# Urokinase-type plasminogen activator (PLAU) in Bos taurus

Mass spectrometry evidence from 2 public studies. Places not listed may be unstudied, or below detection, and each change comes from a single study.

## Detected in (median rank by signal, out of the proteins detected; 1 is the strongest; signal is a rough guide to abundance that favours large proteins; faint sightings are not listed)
* blastocyst | rank 720 of 2300 (1 study)
* myoblasts | rank 1100 of 4800 (1 study)

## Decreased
* primary bovine myoblast lines derived from skeletal muscle and expanded in culture | conventional differentiation medium vs undifferentiated myoblasts in myoblast medium | 3.2x (n=2)